# Classical Hodgkin lymphoma cells versus germinal centre B cells microdissected from one human lymph node

Classical Hodgkin lymphoma regions and normal germinal centre B cells were laser-microdissected from the same formalin-fixed, paraffin-embedded lymph node of a patient with composite lymphoma, and their proteomes compared. The malignant Hodgkin and Reed-Sternberg cells derive from germinal centre B cells but typically lose much of their B-cell program, and they sit among T cells, macrophages and eosinophils.

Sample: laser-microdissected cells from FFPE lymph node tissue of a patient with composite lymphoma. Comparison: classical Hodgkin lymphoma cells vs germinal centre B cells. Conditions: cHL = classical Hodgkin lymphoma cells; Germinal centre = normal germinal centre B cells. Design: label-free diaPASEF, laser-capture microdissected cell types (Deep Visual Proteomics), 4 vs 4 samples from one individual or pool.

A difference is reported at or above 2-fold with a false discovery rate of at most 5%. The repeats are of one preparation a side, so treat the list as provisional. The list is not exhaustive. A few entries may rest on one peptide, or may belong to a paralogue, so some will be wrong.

Of 2931 proteins tested, 110 were higher and 87 lower in “cHL” than in “Germinal centre”.

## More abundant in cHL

| symbol | name | factor | replicates agreeing |
| --- | --- | --- | --- |
| PPIE | Peptidyl-prolyl cis-trans isomerase E | 13x | 2/2 |
| TUBB2A/TUBB2B | Tubulin beta-2A chain | 6.2x | 4/4 |
| KPNA2 | Importin subunit alpha-1 | 5.8x | 4/4 |
| AAMP | Angio-associated migratory cell protein | 5.7x | 4/4 |
| CDK1 | Cyclin-dependent kinase 1 | 5.3x | 4/4 |
| ALOX15 | Polyunsaturated fatty acid lipoxygenase ALOX15 | 5.2x | 4/4 |
| RRM2 | Ribonucleoside-diphosphate reductase subunit M2 | 5.1x | 4/4 |
| TSR1 | Pre-rRNA-processing protein TSR1 homolog | 4.8x | 4/4 |
| IRF4 | Interferon regulatory factor 4 | 4.8x | 4/4 |
| TUBB3/TUBB6 | Tubulin beta-3 chain | 4.4x | 4/4 |
| BAZ2A | Bromodomain adjacent to zinc finger domain protein 2A | 4.2x | 4/4 |
| BLMH | Bleomycin hydrolase | 4.2x | 4/4 |
| FSCN1 | Fascin | 4x | 4/4 |
| NIBAN1 | Protein Niban 1 | 3.6x | 4/4 |
| GBP5 | Guanylate-binding protein 5 | 3.6x | 4/4 |
| TXN | Thioredoxin | 3.5x | 4/4 |
| SLC3A2 | Amino acid transporter heavy chain SLC3A2 | 3.5x | 4/4 |
| LGALS1 | Galectin-1 | 3.4x | 4/4 |
| FBP1 | Fructose-1,6-bisphosphatase 1 | 3.4x | 4/4 |
| GRAP2 | GRB2-related adapter protein 2 | 3.2x | 4/4 |
| HSPH1 | Heat shock protein 105 kDa | 3.2x | 4/4 |
| ITGB2 | Integrin beta-2 | 3.2x | 4/4 |
| CARS1 | Cysteine--tRNA ligase, cytoplasmic | 3.2x | 4/4 |
| FABP5 | Fatty acid-binding protein 5 | 3.1x | 4/4 |
| CLC | Galectin-10 | 3.1x | 4/4 |
| ATP2C1 | Calcium-transporting ATPase type 2C member 1 | 3.1x | 4/4 |
| ZNF268 | Zinc finger protein 268 | 3.1x | 4/4 |
| KIFC1 | Kinesin-like protein KIFC1 | 3.1x | 4/4 |
| RRM1 | Ribonucleoside-diphosphate reductase large subunit | 3.1x | 4/4 |
| AGFG1 | Arf-GAP domain and FG repeat-containing protein 1 | 3x | 4/4 |
| GNL3 | Guanine nucleotide-binding protein-like 3 | 3x | 4/4 |
| HNRNPLL | Heterogeneous nuclear ribonucleoprotein L-like | 3x | 4/4 |
| B2M | Beta-2-microglobulin | 2.9x | 4/4 |
| AP2A2 | AP-2 complex subunit alpha-2 | 2.9x | 3/3 |
| PCNA | Proliferating cell nuclear antigen | 2.9x | 4/4 |
| UBE2S | Ubiquitin-conjugating enzyme E2 S | 2.9x | 4/4 |
| PHGDH | D-3-phosphoglycerate dehydrogenase | 2.8x | 4/4 |
| YTHDF2 | YTH domain-containing family protein 2 | 2.7x | 4/4 |
| MDN1 | Midasin | 2.6x | 4/4 |
| DUT | Deoxyuridine 5'-triphosphate nucleotidohydrolase, mitochondrial | 2.6x | 4/4 |
| DSP | Desmoplakin | 2.6x | 4/4 |
| VAPB/VAPA | Vesicle-associated membrane protein-associated protein B/C | 2.6x | 4/4 |
| DDX21 | Nucleolar RNA helicase 2 | 2.6x | 4/4 |
| UFM1 | Ubiquitin-fold modifier 1 | 2.5x | 4/4 |
| GBP1/GBP2 | Guanylate-binding protein 1 | 2.5x | 4/4 |
| SQSTM1 | Sequestosome-1 | 2.5x | 4/4 |
| UBA5 | Ubiquitin-like modifier-activating enzyme 5 | 2.5x | 4/4 |
| CAPN2 | Calpain-2 catalytic subunit | 2.5x | 4/4 |
| LMNA | Prelamin-A/C | 2.5x | 4/4 |
| APOL2 | Apolipoprotein L2 | 2.5x | 4/4 |
| RPS27 | Small ribosomal subunit protein eS27 | 2.4x | 4/4 |
| PPA1 | Inorganic pyrophosphatase | 2.4x | 4/4 |
| STAT5A | Signal transducer and activator of transcription 5A | 2.4x | 4/4 |
| SMC2 | Structural maintenance of chromosomes protein 2 | 2.4x | 4/4 |
| S100A9 | Protein S100-A9 | 2.4x | 4/4 |
| RPL7L1 | Ribosomal protein uL30-like | 2.4x | 4/4 |
| DNMT1 | DNA (cytosine-5)-methyltransferase 1 | 2.4x | 4/4 |
| TFRC | Transferrin receptor protein 1 | 2.4x | 4/4 |
| TFG | Protein TFG | 2.4x | 4/4 |
| MARCKS | Myristoylated alanine-rich C-kinase substrate | 2.4x | 4/4 |
| ZYX | Zyxin | 2.4x | 4/4 |
| PDCL3 | Phosducin-like protein 3 | 2.3x | 4/4 |
| NHERF1 | Na(+)/H(+) exchange regulatory cofactor NHE-RF1 | 2.3x | 4/4 |
| MKI67 | Proliferation marker protein Ki-67 | 2.3x | 4/4 |
| HSPB1 | Heat shock protein beta-1 | 2.3x | 4/4 |
| EIF4G1 | Eukaryotic translation initiation factor 4 gamma 1 | 2.3x | 4/4 |
| CPVL | Probable serine carboxypeptidase CPVL | 2.3x | 4/4 |
| PTPRC | Receptor-type tyrosine-protein phosphatase C | 2.3x | 4/4 |
| BAG2 | BAG family molecular chaperone regulator 2 | 2.3x | 4/4 |
| CD44 | CD44 antigen | 2.3x | 4/4 |
| MAP1A | Microtubule-associated protein 1A | 2.3x | 4/4 |
| BTF3 | Transcription factor BTF3 | 2.2x | 4/4 |
| TXNDC17 | Thioredoxin domain-containing protein 17 | 2.2x | 4/4 |
| ACOT7 | Cytosolic acyl coenzyme A thioester hydrolase | 2.2x | 4/4 |
| COL1A2 | Collagen alpha-2(I) chain | 2.2x | 4/4 |
| NOP53 | Ribosome biogenesis protein NOP53 | 2.2x | 4/4 |
| NPM3 | Nucleoplasmin-3 | 2.2x | 4/4 |
| CREBBP | CREB-binding protein | 2.2x | 4/4 |
| PPID | Peptidyl-prolyl cis-trans isomerase D | 2.2x | 4/4 |
| S100A10 | Protein S100-A10 | 2.1x | 4/4 |
| MCM6 | DNA replication licensing factor MCM6 | 2.1x | 4/4 |
| DNAJA1 | DnaJ homolog subfamily A member 1 | 2.1x | 4/4 |
| NUDC | Nuclear migration protein nudC | 2.1x | 4/4 |
| HBD/HBB | Hemoglobin subunit delta | 2.1x | 4/4 |
| IGKC | Immunoglobulin kappa constant | 2.1x | 4/4 |
| FYB1 | FYN-binding protein 1 | 2.1x | 4/4 |
| CAPRIN1 | Caprin-1 | 2.1x | 4/4 |
| AHNAK | Neuroblast differentiation-associated protein AHNAK | 2.1x | 4/4 |
| ABCF1 | ATP-binding cassette sub-family F member 1 | 2.1x | 4/4 |
| PSMB7 | Proteasome subunit beta type-7 | 2.1x | 4/4 |
| PABPC1 | Polyadenylate-binding protein 1 | 2.1x | 4/4 |
| SNX1 | Sorting nexin-1 | 2x | 4/4 |
| BLOC1S5 | Biogenesis of lysosome-related organelles complex 1 subunit 5 | 2x | 4/4 |

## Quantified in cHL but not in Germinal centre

| gene | protein | replicates detected |
| --- | --- | --- |
| NCAPH | Condensin complex subunit 2 | 4/4 |
| SLC1A5 | Neutral amino acid transporter B(0) | 4/4 |
| TRIM16 | Tripartite motif-containing protein 16 | 4/4 |
| MARS2 | Methionine--tRNA ligase, mitochondrial | 4/4 |
| SAAL1 | Protein SAAL1 | 4/4 |
| RAB27A | Ras-related protein Rab-27A | 4/4 |
| ABCF3 | ATP-binding cassette sub-family F member 3 | 4/4 |
| NCK1 | SH2/SH3 adapter protein NCK1 | 4/4 |
| CNOT11 | CCR4-NOT transcription complex subunit 11 | 4/4 |
| TBCC | Tubulin-specific chaperone C | 4/4 |
| COMT | Catechol O-methyltransferase | 4/4 |
| PRKRA | Interferon-inducible double-stranded RNA-dependent protein kinase activator A | 4/4 |
| LMCD1 | LIM and cysteine-rich domains protein 1 | 4/4 |
| IKBKB | Inhibitor of nuclear factor kappa-B kinase subunit beta | 4/4 |
| GTSE1 | G2 and S phase-expressed protein 1 | 4/4 |
| LLPH | Protein LLP homolog | 4/4 |
| FAH | Fumarylacetoacetase | 4/4 |

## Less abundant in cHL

| gene | protein name | factor | replicates agreeing |
| --- | --- | --- | --- |
| SH3GLB2 | Endophilin-B2 | 4.7x | 4/4 |
| ERCC3 | General transcription and DNA repair factor IIH helicase/translocase subunit XPB | 4.4x | 3/3 |
| LENG1 | Leukocyte receptor cluster member 1 | 4.1x | 4/4 |
| TEX10 | Testis-expressed protein 10 | 3.9x | 4/4 |
| MNDA | Myeloid cell nuclear differentiation antigen | 3.8x | 4/4 |
| NCF1B/NCF1C/NCF1 | Putative neutrophil cytosol factor 1B | 3.8x | 4/4 |
| ALOX5 | Polyunsaturated fatty acid 5-lipoxygenase | 3.6x | 4/4 |
| FOXP1 | Forkhead box protein P1 | 3.5x | 4/4 |
| DSN1 | Kinetochore-associated protein DSN1 homolog | 3.4x | 3/3 |
| PAX5 | Paired box protein Pax-5 | 3.4x | 2/2 |
| HMGN3 | High mobility group nucleosome-binding domain-containing protein 3 | 3.3x | 4/4 |
| MX2 | Interferon-induced GTP-binding protein Mx2 | 3.3x | 4/4 |
| SLC25A12 | Electrogenic aspartate/glutamate antiporter SLC25A12, mitochondrial | 3.1x | 3/3 |
| SLC25A24 | Mitochondrial adenyl nucleotide antiporter SLC25A24 | 3.1x | 4/4 |
| SYK | Tyrosine-protein kinase SYK | 3.1x | 4/4 |
| HLA-DOB | HLA class II histocompatibility antigen, DO beta chain | 3.1x | 4/4 |
| HMGN4 | High mobility group nucleosome-binding domain-containing protein 4 | 3x | 4/4 |
| STRBP | Spermatid perinuclear RNA-binding protein | 3x | 4/4 |
| HIP1R | Huntingtin-interacting protein 1-related protein | 3x | 4/4 |
| DERA | Deoxyribose-phosphate aldolase | 2.9x | 4/4 |
| TTF2 | Transcription termination factor 2 | 2.8x | 3/3 |
| IVD | Isovaleryl-CoA dehydrogenase, mitochondrial | 2.8x | 4/4 |
| SP140 | Nuclear body protein SP140 | 2.8x | 4/4 |
| LGALS9 | Galectin-9 | 2.7x | 4/4 |
| BTK | Tyrosine-protein kinase BTK | 2.7x | 4/4 |
| GNPDA1 | Glucosamine-6-phosphate deaminase 1 | 2.7x | 4/4 |
| ADO | 2-aminoethanethiol dioxygenase | 2.7x | 4/4 |
| IRAG2 | Inositol 1,4,5-triphosphate receptor associated 2 | 2.6x | 4/4 |
| OAS3 | 2'-5'-oligoadenylate synthase 3 | 2.6x | 4/4 |
| IKZF3 | Zinc finger protein Aiolos | 2.6x | 4/4 |
| HLA-DOA | HLA class II histocompatibility antigen, DO alpha chain | 2.6x | 4/4 |
| ATP5IF1 | ATPase inhibitor, mitochondrial | 2.6x | 4/4 |
| RNH1 | Ribonuclease inhibitor | 2.5x | 4/4 |
| NIPSNAP1 | Protein NipSnap homolog 1 | 2.5x | 4/4 |
| CHMP1A | Charged multivesicular body protein 1a | 2.5x | 4/4 |
| ATM | Serine-protein kinase ATM | 2.5x | 4/4 |
| ALDH5A1 | Succinate-semialdehyde dehydrogenase, mitochondrial | 2.5x | 4/4 |
| AGPAT5 | 1-acyl-sn-glycerol-3-phosphate acyltransferase epsilon | 2.5x | 4/4 |
| RAB1B | Ras-related protein Rab-1B | 2.4x | 4/4 |
| ATP2A3 | Sarcoplasmic/endoplasmic reticulum calcium ATPase 3 | 2.4x | 4/4 |
| RBM38 | RNA-binding protein 38 | 2.4x | 4/4 |
| TRIM22 | E3 ubiquitin-protein ligase TRIM22 | 2.4x | 4/4 |
| MOB3A | MOB kinase activator 3A | 2.4x | 4/4 |
| PDCD4 | Programmed cell death protein 4 | 2.4x | 4/4 |
| SDHB | Succinate dehydrogenase [ubiquinone] iron-sulfur subunit, mitochondrial | 2.4x | 4/4 |
| PML | Protein PML | 2.4x | 4/4 |
| ATP2A1/ATP2A2/ATP2A3 | Sarcoplasmic/endoplasmic reticulum calcium ATPase 1 | 2.3x | 4/4 |
| BRK1 | Protein BRICK1 | 2.3x | 3/3 |
| ABCF2 | ATP-binding cassette sub-family F member 2 | 2.3x | 4/4 |
| PHB2 | Prohibitin-2 | 2.3x | 4/4 |
| CLIC4 | Chloride intracellular channel protein 4 | 2.3x | 4/4 |
| GPD2 | Glycerol-3-phosphate dehydrogenase, mitochondrial | 2.2x | 4/4 |
| TNIP2 | TNFAIP3-interacting protein 2 | 2.2x | 2/2 |
| PTPN2 | Tyrosine-protein phosphatase non-receptor type 2 | 2.2x | 4/4 |
| BCKDHA | 2-oxoisovalerate dehydrogenase subunit alpha, mitochondrial | 2.2x | 4/4 |
| SCAF4 | SR-related and CTD-associated factor 4 | 2.2x | 4/4 |
| DNMBP | Dynamin-binding protein | 2.2x | 2/2 |
| CCDC88A | Girdin | 2.2x | 4/4 |
| SP100 | Nuclear autoantigen Sp-100 | 2.2x | 4/4 |
| VPS39 | Vam6/Vps39-like protein | 2.2x | 3/3 |
| CRNKL1 | Crooked neck-like protein 1 | 2.2x | 3/3 |
| IKZF1/IKZF3 | DNA-binding protein Ikaros | 2.2x | 4/4 |
| CTCF | Transcriptional repressor CTCF | 2.1x | 4/4 |
| DLAT | Dihydrolipoyllysine-residue acetyltransferase component of pyruvate dehydrogenase complex, mitochondrial | 2.1x | 4/4 |
| MPG | DNA-3-methyladenine glycosylase | 2.1x | 4/4 |
| SLC25A3 | Solute carrier family 25 member 3 | 2.1x | 4/4 |
| BSG | Basigin | 2.1x | 3/3 |
| NCOA5 | Nuclear receptor coactivator 5 | 2.1x | 4/4 |
| ABHD14B | Putative protein-lysine deacylase ABHD14B | 2.1x | 4/4 |
| ACADM | Medium-chain specific acyl-CoA dehydrogenase, mitochondrial | 2x | 4/4 |
| PDHB | Pyruvate dehydrogenase E1 component subunit beta, mitochondrial | 2x | 4/4 |
| SNAPIN | SNARE-associated protein Snapin | 2x | 4/4 |
| CYRIA/CYRIB | CYFIP-related Rac1 interactor A | 2x | 4/4 |
| GTF2I | General transcription factor II-I | 2x | 4/4 |

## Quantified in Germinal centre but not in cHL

| gene | protein | replicates detected |
| --- | --- | --- |
| BCL11A | BCL11 transcription factor A | 4/4 |
| CBR4 | 3-oxoacyl-[acyl-carrier-protein] reductase | 4/4 |
| JADE2 | E3 ubiquitin-protein ligase Jade-2 | 4/4 |
| MRPS2 | Small ribosomal subunit protein uS2m | 4/4 |
| TLE4 | Transducin-like enhancer protein 4 | 4/4 |
| ETFDH | Electron transfer flavoprotein-ubiquinone oxidoreductase, mitochondrial | 4/4 |
| DHTKD1 | 2-oxoadipate dehydrogenase complex component E1 | 4/4 |
| NIBAN3 | Protein Niban 3 | 4/4 |
| VPS36 | Vacuolar protein-sorting-associated protein 36 | 4/4 |
| CLP1 | Polyribonucleotide 5'-hydroxyl-kinase Clp1 | 4/4 |
| EPSTI1 | Epithelial-stromal interaction protein 1 | 4/4 |
| MMTAG2 | Multiple myeloma tumor-associated protein 2 | 4/4 |
| USP28 | Ubiquitin carboxyl-terminal hydrolase 28 | 4/4 |

IRF4, fascin and CD44 are higher, while PAX5, SYK, BTK and BCL11A are lower or not detected, matching the known loss of B-cell identity in Hodgkin and Reed-Sternberg cells; CDK1, RRM2 and MCM6 point to proliferation. The higher T-cell adaptor GRAP2 and galectin-10 suggest that T cells and eosinophils were captured along with the tumour cells. All samples come from one patient.